**Homo sapiens RPS4Y1 (Small ribosomal subunit protein eS4, Y isoform 1) (entries 1 to 173 of 346)**

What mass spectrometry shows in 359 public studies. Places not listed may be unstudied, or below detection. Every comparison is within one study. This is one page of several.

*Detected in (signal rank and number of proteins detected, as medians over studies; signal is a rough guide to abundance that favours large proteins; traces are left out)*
• myotubes | #35 of 4800 (1 study)
• pluripotent stem cells | #150 of 5600 (1 study)
• aortic smooth muscle cells | #210 of 5300 (1 study)
• pancreatic β-like cell spheroids | #160 of 2400 (1 study)
• pancreatic stellate cells | #220 of 4200 (1 study)
• mobilized peripheral blood CD34+ cells | #340 of 8300 (1 study)
• leukemic stem/progenitor cells | #380 of 7800 (1 study)
• dermal microvascular endothelial cells | #360 of 6500 (1 study)
• KCNR cells | #410 of 8700 (1 study)
• MAST109 cells | #510 of 8700 (1 study)
• CA1 region of hippocampus | #430 of 5300 (1 study)
• Mast97 cells | #560 of 8700 (1 study)
• umbilical vein endothelial cells | #460 of 5600 (4 studies, 160 to 980)
• honeycomb cyst airway | #380 of 3500 (1 study)
• high-grade glioma | #310 of 2300 (1 study)
• fibroblasts (Homo sapiens with human cytomegalovirus) | #550 of 6600 (1 study)
• ventricular zone | #350 of 2600 (1 study)
• cortical plate | #360 of 2600 (1 study)
• epithelium overlying fibroblastic foci | #390 of 2500 (1 study)
• osteoblasts | #690 of 7100 (1 study)
• bone marrow | #540 of 3800 (2 studies, 170 to 900)
• CHP-212 cells | #380 of 1900 (1 study)
• imBMEP-A cells | #520 of 3500 (1 study)
• TIG-3 cells | #760 of 6700 (1 study)
• HFFF-TERT fibroblasts (Homo sapiens with Human betaherpesvirus 5) | #790 of 7000 (2 studies, 540 to 1000)
• HFFF2 cells (Homo sapiens with Human betaherpesvirus 5) | #780 of 6800 (1 study)
• fibroblasts (Homo sapiens with Human betaherpesvirus 5) | #790 of 6900 (1 study)
• SCaBER cells | #720 of 5400 (1 study)
• hematopoietic stem cells | #600 of 3500 (1 study)
• HFFF2 cells | #840 of 6700 (1 study)
• small airway | #570 of 2600 (1 study)
• C-33 A cells | #420 of 1400 (1 study)
• THP-1 cells (Homo sapiens with Semliki Forest virus) | #800 of 4900 (1 study)
• pluripotent stem cell-derived neurons | #760 of 4100 (1 study)
• thoracic aorta | #990 of 6800 (1 study)
• tonsil | #600 of 2200 (1 study)
• endometrium | #810 of 4000 (1 study)
• BJ-5ta cells | #1000 of 6400 (1 study)
• brain microvascular endothelial cells | #1100 of 6500 (2 studies, 360 to 1800)
• testis | #1000 of 5700 (1 study)
• prostate | #680 of 2500 (1 study)
• ARPE-19 cells | #1200 of 6600 (2 studies, 530 to 1800)
• OCI cells | #760 of 2900 (1 study)
• iPSC-derived astrocytes (Homo sapiens with JC polyomavirus) | #1300 of 7600 (1 study)
• HepG2 cells | #1300 of 6700 (17 studies, middle half 880 to 1600)
• HFFF-TERT fibroblasts (Homo sapiens with human cytomegalovirus) | #1200 of 5800 (1 study)
• MV4-11 cells | #1300 of 6300 (6 studies, 710 to 2200)
• trophectoderm-like cells | #1500 of 8600 (1 study)
• HEL92.1.7 cells | #1300 of 5800 (1 study)
• mesenchymal stem cells | #1200 of 5100 (2 studies, 880 to 1500)
• THP-1 cells | #1300 of 5900 (13 studies, middle half 990 to 1900)
• ovary | #810 of 2300 (1 study)
• anus | #880 of 2600 (1 study)
• endothelial cells | #550 of 1000 (1 study)
• placenta | #890 of 2500 (1 study)
• EGI-1 cells | #1300 of 5800 (1 study)
• MOLM-13 cells | #1600 of 7600 (2 studies, 1400 to 1700)
• BLM cells | #1600 of 7700 (1 study)
• HPNE cells | #1300 of 4900 (1 study)
• Jurkat cells | #1500 of 6800 (11 studies, middle half 1000 to 3700)
• bone marrow mesenchymal stem cells | #1200 of 4000 (1 study)
• OCI-AML5 cells | #1400 of 5900 (1 study)
• HFFF-TERT fibroblasts | #1600 of 6900 (2 studies, 1200 to 1900)
• prostate tumor orthograft (Homo sapiens with Mus musculus) | #1000 of 3000 (1 study)
• astrocytes | #1400 of 5600 (1 study)
• fibroblasts | #1400 of 5700 (4 studies, 820 to 3100)
• HUVEC | #1500 of 6500 (3 studies, 650 to 3400)
• hESC-derived organoids | #1600 of 7200 (1 study)
• MKL-1 cells (Homo sapiens with Merkel cell polyomavirus) | #1200 of 3900 (1 study)
• EOL-1 cells | #1500 of 5900 (1 study)
• coronary artery smooth muscle cells | #1200 of 4000 (1 study)
• HFFF-TERT fibroblasts (Homo sapiens with Vaccinia virus) | #1600 of 6900 (2 studies, 1400 to 1900)
• thyroid | #930 of 2200 (1 study)
• cancer-associated fibroblasts | #1600 of 6700 (2 studies, 630 to 2600)
• N/TERT keratinocytes | #1400 of 4700 (1 study)
• N/TERT-1 keratinocytes | #1700 of 6900 (1 study)
• THP-1 macrophages | #1500 of 4900 (7 studies, 1000 to 2200)
• prostate cancer cells | #2100 of 9600 (1 study)
• ChiPS4 cells | #1300 of 3900 (1 study)
• CD8+ CAR-T cells | #1700 of 6400 (1 study)
• 1BR3-hTERT cells | #1900 of 7400 (1 study)
• induced pluripotent stem cells | #1900 of 7800 (11 studies, middle half 1300 to 3200)
• VCaP cells | #1800 of 7100 (1 study)
• skin-derived mast cells | #1400 of 4100 (1 study)
• BPH1 cells | #880 of 1600 (1 study)
• CD34+ hematopoietic stem/progenitor cells | #1800 of 7000 (1 study)
• 22Rv1 cells | #1700 of 6000 (5 studies, 850 to 2900)
• olfactory neuroepithelial cells | #1200 of 2900 (1 study)
• cytotrophoblast progenitor cells | #1200 of 2900 (1 study)
• iPSC-derived macrophages | #1600 of 5300 (3 studies, 970 to 2700)
• HFF-1 cells (Homo sapiens with Monkeypox virus) | #1300 of 3000 (1 study)
• urothelial cells | #2000 of 7500 (1 study)
• MOLT-4 cells | #1800 of 5600 (2 studies, 1500 to 2000)
• urothelial cells (Homo sapiens with BK polyomavirus) | #2000 of 7500 (1 study)
• THP-1 macrophages (Homo sapiens with Vaccinia virus) | #2000 of 7200 (1 study)
• WaGa cells (Homo sapiens with Merkel cell polyomavirus) | #1500 of 4000 (1 study)
• ME-1 cells | #1800 of 5800 (1 study)
• HT-1080 cells | #1700 of 5000 (5 studies, 1400 to 2500)
• brain | #1600 of 4300 (2 studies, 1500 to 1700)
• melanoma | #2100 of 7300 (1 study)
• differentiated neural progenitor cells | #1900 of 5900 (1 study)
• temporal lobe | #1500 of 3800 (1 study)
• BJ fibroblasts | #1300 of 2500 (1 study)
• gastric tumor tissue immune cells | #1000 of 1600 (1 study)
• skin fibroblasts | #1600 of 4100 (7 studies, 72 to 3500)
• Caki-1 cells | #1200 of 2200 (1 study)
• kidney organoids | #1700 of 4200 (1 study)
• pancreatic islets | #1800 of 4700 (1 study)
• monocyte-derived macrophages | #2000 of 5700 (5 studies, 1600 to 3300)
• esophagus | #1100 of 1900 (1 study)
• thymus | #1400 of 3100 (1 study)
• lentoid bodies | #2400 of 8700 (1 study)
• iPSC-derived neurons | #2100 of 6800 (6 studies, 1100 to 3400)
• cardiac organoids | #1900 of 5200 (2 studies, 1800 to 2000)
• SiHa cells | #1000 of 1400 (1 study)
• astrocytes (Homo sapiens with Severe acute respiratory syndrome coronavirus 2) | #2000 of 5600 (1 study)
• epidermis of skin equivalent | #1600 of 3700 (1 study)
• MRC-5 cells | #1900 of 4700 (2 studies, 1300 to 2400)
• sperm | #1600 of 3300 (8 studies, middle half 1100 to 2000)
• 3D bone model | #1600 of 3300 (1 study)
• MRC-5 cells (Homo sapiens with Simian adenovirus Y25 with Severe acute respiratory syndrome coronavirus 2) | #2100 of 5900 (1 study)
• iPSC-derived cardioids | #1800 of 4600 (1 study)
• seminal vesicle | #1200 of 1800 (1 study)
• parietal cortex | #1700 of 3700 (1 study)
• HSMM-C3 cells | #1800 of 4100 (1 study)
• brainstem organoids | #1500 of 3000 (1 study)
• AML cells | #2000 of 5200 (2 studies, 1800 to 2200)
• lung | #2600 of 8800 (3 studies, 1600 to 4900)
• foreskin fibroblasts | #1600 of 3000 (3 studies, 1500 to 2600)
• kidney tubular epithelial cells | #2700 of 9200 (1 study)
• astrocytes (Homo sapiens with Human immunodeficiency virus 1 with Severe acute respiratory syndrome coronavirus 2) | #2200 of 5600 (1 study)
• occipital cortex | #1800 of 3800 (1 study)
• NCI-H2030 cells | #2200 of 5600 (2 studies, 670 to 3700)
• adrenal gland | #1800 of 3600 (1 study)
• memory T cells | #2200 of 5500 (1 study)
• HFF-1 cells (Homo sapiens with Human betaherpesvirus 5) | #2100 of 5100 (1 study)
• B-ALL cells | #1300 of 1800 (1 study)
• colorectal adenoma | #2300 of 6300 (2 studies, 680 to 4000)
• coronary artery endothelial cells | #1500 of 2600 (2 studies, 1300 to 1800)
• HFF-1 cells | #2100 of 4700 (4 studies, 1500 to 2500)
• LPS141 cells | #2800 of 8200 (1 study)
• iPSC-derived cardiac cells | #2500 of 6800 (1 study)
• hepatocytes | #1800 of 3400 (4 studies, 870 to 2000)
• Huh1 cells | #2300 of 5900 (2 studies, 1100 to 3600)
• HD-MB03 cells | #2000 of 4300 (2 studies, 1900 to 2100)
• DKFZ-BT40 cells | #2300 of 5600 (1 study)
• proximal tubular epithelial cells | #2500 of 6400 (1 study)
• Merkel cell carcinoma xenograft tumor (Homo sapiens with Mus musculus) | #3200 of 11000 (1 study)
• OCI-AML2 cells | #2300 of 5200 (2 studies, 1500 to 3000)
• aortic endothelial cells | #1900 of 3700 (1 study)
• H226 cells | #1800 of 3100 (1 study)
• OCI-Ly1 cells | #2900 of 7900 (1 study)
• bone marrow mesenchymal stromal cells | #2500 of 5800 (1 study)
• liver | #2200 of 4800 (14 studies, middle half 1100 to 2500)
• iPSC-derived midbrain progenitor cells | #2600 of 6700 (1 study)
• CuFi-5 cells | #2000 of 3700 (1 study)
• NALM-6 cells | #2900 of 8100 (1 study)
• metastatic pancreatic ductal adenocarcinoma tumor | #2800 of 7000 (1 study)
• cultured adipocytes | #2600 of 6000 (1 study)
• NCH82 cells | #1700 of 2600 (1 study)
• WM-266-4 cells | #1700 of 2500 (1 study)
• CD4+CCR6+ T cells | #2400 of 5000 (1 study)
• HMEC-1 cells | #2000 of 3300 (1 study)
• UT-7 cells | #2600 of 5900 (1 study)
• iPSC-derived cardiomyocytes | #2700 of 6500 (3 studies, 1700 to 4400)
• C3A cells | #2000 of 3400 (1 study)
• RPTEC/TERT1 cells | #2200 of 4000 (1 study)
• neural stem cells | #3200 of 8400 (2 studies, 2500 to 3800)
• HCT116 cells | #3100 of 8200 (4 studies, 2600 to 5100)
• peripheral blood mononuclear cells | #2800 of 6500 (2 studies, 2100 to 3500)
• gingival fibroblasts (Homo sapiens with Human alphaherpesvirus 1) | #2500 of 5200 (1 study)
• KG-1 cells | #2700 of 6000 (1 study)
• trophectoderm stem cells | #2000 of 3000 (1 study)